Title: basS – Sensor protein BasS in Escherichia coli

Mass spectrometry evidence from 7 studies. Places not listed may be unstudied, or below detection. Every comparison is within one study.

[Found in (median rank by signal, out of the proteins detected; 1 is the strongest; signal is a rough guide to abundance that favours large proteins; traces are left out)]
cultured cells | no. 1300 of 2200 (3 studies, 890 to 1400)
biofilm | no. 1800 of 2600 (1 study)

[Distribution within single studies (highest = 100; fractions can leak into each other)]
fractions of cultured cells: membrane vesicles, gradient fraction 4 100, membrane vesicles, gradient fraction 5 88, membrane vesicles, gradient fraction 3 86, membrane vesicles, gradient fraction 6 68, down to membrane vesicles 35

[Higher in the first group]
Escherichia coli K-12 cultures | reduced CM-AMP1 (sub-lethal) vs untreated | 64× (n=5)

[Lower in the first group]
extraintestinal pathogenic Escherichia coli strain UTI89 grown in LB to mid-log phase | miaA deletion vs wild type | 1.6× (n=3)
Escherichia coli K-12 MG1655 cells grown in Gutnick minimal medium and nitrogen-starved for 24 h | hfq deletion vs wild type | 1.3× (n=3)